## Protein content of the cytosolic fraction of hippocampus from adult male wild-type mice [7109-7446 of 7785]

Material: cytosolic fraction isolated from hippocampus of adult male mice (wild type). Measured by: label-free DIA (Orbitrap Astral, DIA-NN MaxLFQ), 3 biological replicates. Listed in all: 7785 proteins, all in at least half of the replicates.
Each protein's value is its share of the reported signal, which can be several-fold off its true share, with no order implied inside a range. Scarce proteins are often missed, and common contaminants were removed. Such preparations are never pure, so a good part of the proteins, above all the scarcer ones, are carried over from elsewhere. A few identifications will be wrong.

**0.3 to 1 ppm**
symbol,known location
Adipoq,secreted
Afg2b,cytoplasm and cytoskeleton
Alkbh3,nucleus and cytoplasm
Anapc10,
Ap5m1,cytoplasm and cytosol
Apbb2,endoplasmic reticulum and Golgi
Apoa2,secreted
Arrdc1,cell membrane
B9d2,cytoplasm and cytoskeleton
Bcar3,cytoplasm and cell junction
Bdnf,secreted
Bfar,endoplasmic reticulum
Bmpr1a,cell membrane and cell surface
C5,secreted and target cell membrane
Cbln4,secreted and synapse
Ccdc50,cytoplasm
Ccnl2,nucleus and nucleoplasm
Cdh19,
Dgcr8,nucleus and nucleolus
Dvl2,cell membrane and cytoplasm
Entrep2,membrane
Ercc2,nucleus and cytoplasm
Fam221a,
Fcer1g,cell membrane
Fiz1,cytoplasm and nucleus
Fkbp9,endoplasmic reticulum
Fmn1,nucleus and cytoplasm
Frmpd1,cytoplasm and cytosol
Gpatch2,nucleus and nucleolus
Gramd4,mitochondrion and endoplasmic reticulum
Hdac9,nucleus
Hrh1,cell membrane
Igdcc4,cell membrane
Isy1,nucleus
Iyd,cell membrane and cytoplasmic vesicle membrane
Klhdc8b,cytoplasm and midbody
Lbr,nucleus and cytoplasm
Lmbr1,membrane
Lpin1,mitochondrion and cytoplasm
Lum,secreted and extracellular space
Map3k3,
Maz,nucleus
Mcm6,nucleus and chromosome
Mdm1,nucleus and cytoplasm
Mettl21A,cytoplasm
Moxd1,endoplasmic reticulum
Mtfmt,mitochondrion
Mxra7,membrane
Ndst1,Golgi
Nectin2,cell membrane
Nenf,secreted and extracellular space
Nmnat3,mitochondrion
Orai1,cell membrane and basolateral cell membrane
Pcolce,secreted
Pex13,peroxisome
Pigg,
Pkd2,cell projection and cilium membrane
Plekhg1,
Plod3,rough endoplasmic reticulum and endoplasmic reticulum
Ppp1r18,cytoplasm and cytoskeleton
Prkcq,cytoplasm and cell membrane
Prr5,
Ralyl,
Rbm10,
Rere,nucleus and pml body
Rex1bd,
Rfc2,nucleus
Rft1,endoplasmic reticulum
Rgs3,cytoplasm and cell membrane
Rrp9,nucleus and nucleolus
Rsph9,cytoplasm and cytoskeleton
Rundc1,
Rwdd2b,
Sec22a,endoplasmic reticulum
Shb,cytoplasm and cell membrane
Slc11a2,Golgi and early endosome membrane
Slc39a11,cell membrane and nucleus
Slc41a1,cell membrane and basolateral cell membrane
Slc41a3,mitochondrion
Slc4a5,apical cell membrane and basolateral cell membrane
Slco1a6,cell membrane
Sntg1,cytoplasm and cytoskeleton
Snx11,cell membrane and endosome
Sp3,nucleus and pml body
Ssh1,cytoplasm and cytoskeleton
St6galnac5,Golgi
St8sia5,Golgi
Stard3,late endosome membrane
Sugp1,nucleus
Sytl5,membrane
Tasp1,
Tfb1m,mitochondrion
Thrsp,nucleus and cytoplasm
Tmem145,membrane
Tmem231,cell projection and cilium membrane
Tmem267,membrane
Tpcn1,lysosome and endosome membrane
Trim35,cytoplasm and nucleus
Uhmk1,nucleus
Usp21,cytoplasm and nucleus
Usp54,
Vash1,cytoplasm and secreted
Wdr19,cell projection and cilium
Yap1,cytoplasm and nucleus
Zfyve16,cytoplasm and early endosome membrane

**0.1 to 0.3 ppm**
gene name,known location
4933427D14Rik,
Abcd1,peroxisome and mitochondrion
Abhd13,membrane
Abitram,nucleus and cell projection
Abl1,cytoplasm and cytoskeleton
Abtb2,
Accs,
Afap1l2,cytoplasm
Aff4,nucleus and chromosome
Ahdc1,nucleus and chromosome
Alk,cell membrane
Amer3,cell membrane
Ankfn1,
Aplf,nucleus and chromosome
Arhgap45,cytoplasm and cell projection
Arln,endoplasmic reticulum
Arsg,lysosome
Asah2,cell membrane and membrane raft
Atp11a,cell membrane and early endosome
Atp13a2,lysosome and late endosome membrane
Atp13a3,recycling endosome membrane and early endosome membrane
Atp7a,Golgi and cell membrane
Axin1,cytoplasm and nucleus
Azgp1,secreted
B9d1,cytoplasm and cytoskeleton
Bad,mitochondrion and cytoplasm
Bloc1s3,cytoplasm
Bloc1s4,cytoplasm
Bod1,cytoplasm and cytoskeleton
Btbd10,nucleus and cytoplasm
Btd,secreted and extracellular space
Caly,cytoplasmic vesicle membrane and cell membrane
Cast,
Cc2d2a,cytoplasm and cytoskeleton
Ccnk,nucleus
Cd14,cell membrane and secreted
Cda,
Cdkal1,endoplasmic reticulum
Cep120,cytoplasm and cytoskeleton
Crabp2,cytoplasm and endoplasmic reticulum
Creb1,nucleus
Creld2,endoplasmic reticulum
Ctdnep1,endoplasmic reticulum and nucleus
Ctdsp1,nucleus
Daxx,cytoplasm and nucleus
Dck,nucleus
Ddx18,nucleus and nucleolus
Ddx47,nucleus and nucleolus
Dhx33,nucleus and nucleolus
Dhx35,
Dipk1b,endoplasmic reticulum
Dipk2a,Golgi and cytoplasmic vesicle
Dis3l,cytoplasm
Dmap1,nucleus and cytoplasm
Dnajc21,cytoplasm and nucleus
Dus2,cytoplasm and endoplasmic reticulum
Dusp22,cytoplasm
Eif1ad,nucleus
Eif4e3,
Eml3,cytoplasm and cytoskeleton
Enox1,cell membrane and secreted
Etv6,nucleus
Evi2a,membrane
Fam135a,
Fastkd5,mitochondrion
Fbxo30,
Fbxw7,nucleus and nucleoplasm
Fchsd1,cytoplasm and perikaryon
Fkbp10,endoplasmic reticulum
Frat1,cytoplasm
Fyco1,cytoplasmic vesicle and autophagosome
Fyttd1,nucleus and nucleoplasm
Garre1,
Gbp3,cytoplasm and perinuclear region
Gm45062,
Gnl3,nucleus and nucleolus
Gpalpp1,
Gpr22,cell membrane
Grik5,cell membrane and postsynaptic cell membrane
H2-D1,
Herpud2,membrane
Hk2,mitochondrion and cytoplasm
Icoslg,cell membrane
Idua,lysosome
Ints10,nucleus
Ints2,nucleus and cytoplasm
Ints5,nucleus and cytoplasm
Itih5,secreted
Kank3,
Kcnip1,cell membrane and cytoplasm
Kif13a,Golgi and cytoplasm
Klc3,cytoplasm and cytoskeleton
Krr1,nucleus and nucleolus
Lgals3,cytoplasm and nucleus
Lgals9,cytoplasm and nucleus
Lrrc1,cytoplasm and membrane
Mapk12,cytoplasm and nucleus
Masp1,secreted
Matn2,secreted
Mau2,nucleus and nucleoplasm
Mbnl1,nucleus and cytoplasm
Med14,nucleus
Med24,nucleus
Med30,nucleus
Mex3c,nucleus and cytoplasm
Mfsd5,cell membrane
Mgat5,Golgi and perikaryon
Mical2,cytoplasm and nucleus
Mpped1,
Msh3,
Mt3,
Mvb12a,cytoplasm and cytoskeleton
Naa16,
Naa80,cytoplasm and cytosol
Naf1,cytoplasm and nucleus
Nap1l2,nucleus
Nhlrc1,endoplasmic reticulum and nucleus
Nhsl3,
Nmnat1,nucleus and cytoplasm
Nol11,nucleus and nucleolus
Nol6,nucleus and nucleolus
Nop2,nucleus and nucleolus
Nr2c2,nucleus
Nsrp1,nucleus
Nudt13,mitochondrion
Nxph3,secreted
Ocln,cell membrane and cell junction
Palld,cytoplasm and cytoskeleton
Pank3,cytoplasm
Parp12,nucleus and Golgi
Parvg,cell junction and focal adhesion
Pbx3,nucleus
Pcnx3,membrane
PEDS1,
Peg10,extracellular vesicle membrane and cytoplasm
Pex12,peroxisome
Pgr,nucleus and cytoplasm
Phc3,nucleus
Plcg2,membrane raft
Plekhh3,
Plekhm1,autolysosome membrane and endosome membrane
Pm20d2,
Pnpla2,lipid droplet and cell membrane
Poll,nucleus
Ppwd1,nucleus
Prr12,nucleus and postsynaptic density
Ptgs2,microsome membrane and endoplasmic reticulum
Ptpn13,cytoplasm and cytoskeleton
Pus7l,
Pxmp4,peroxisome
Rab13,cell membrane and cytoplasmic vesicle membrane
Rangrf,nucleus and cytoplasm
Rassf5,cytoplasm and cytoskeleton
Rbm15,nucleus and nucleoplasm
Rbm5,nucleus
Reep3,endoplasmic reticulum
Rexo4,nucleus and nucleolus
Rgp1,cytoplasm and cytosol
Ric3,endoplasmic reticulum
Rnf146,cytoplasm and cytosol
Rnf185,mitochondrion and endoplasmic reticulum
Rpf2,nucleus and nucleolus
Rpia,
Rsbn1,nucleus
Rsf1,
Rsph4a,cytoplasm and cytoskeleton
Rsrp1,nucleus
Sema3e,secreted
Serpina10,secreted
Serpina6,secreted
Sgk3,cytoplasmic vesicle and early endosome
Shprh,
Shroom1,cytoplasm and cytoskeleton
Sirt4,mitochondrion
Slc10a4,cell membrane
Slc15a4,lysosome and endosome membrane
Slc17a5,basolateral cell membrane and cytoplasmic vesicle
Slc6a13,cell membrane and basolateral cell membrane
Slc7a6,cell membrane
Slc9a8,Golgi and endosome
Smad1,cytoplasm and nucleus
Smchd1,chromosome
Son,nucleus
Spire2,cytoplasm and cytoskeleton
St7,membrane
Steep1,cytoplasm and endoplasmic reticulum
Supt3,
Syt10,cytoplasmic vesicle and secretory vesicle membrane
Taf5l,nucleus
Taf9,nucleus
Tapbp,endoplasmic reticulum
Tbc1d8,
Tbp,nucleus
Tcn2,secreted
Tcp11l2,cytoplasm and cytoskeleton
Tctn3,membrane
Tdp2,nucleus and pml body
Tgtp1/Tgtp2,cytoplasm and endoplasmic reticulum
Thap12,
Thoc2,nucleus and cytoplasm
Tm2d2,membrane
Tmco6,membrane
Tmem104,membrane
Tmem130,Golgi
Tmem192,lysosome and late endosome
Tmem67,cell membrane and endoplasmic reticulum
Tmem8b,cell membrane and cytoplasm
Tmem97,rough endoplasmic reticulum membrane and nucleus
Tox4,nucleus and chromosome
Trim23,cytoplasm and endomembrane system
Trim56,cytoplasm
Trmt44,cytoplasm
Tsen54,nucleus and nucleolus
Ttbk2,cell projection and cilium
Txlng,nucleus and cytoplasm
Uggt2,
Unc5b,cell membrane and membrane raft
Uri1,nucleus and cytoplasm
Usb1,nucleus
Ust,Golgi
Virma,nucleus and nucleoplasm
Vps37d,late endosome membrane
Vwa5b1,secreted
Vwa5b2,
Wrap73,cytoplasm and cytoskeleton
Wtap,nucleus and nucleoplasm
Zc3h11a,nucleus
Zdhhc20,Golgi and cell membrane
Zdhhc21,Golgi and cell membrane
Zfyve21,cell junction and focal adhesion
Znf428,
Znf830,nucleus and chromosome
Znrf2,endosome membrane and lysosome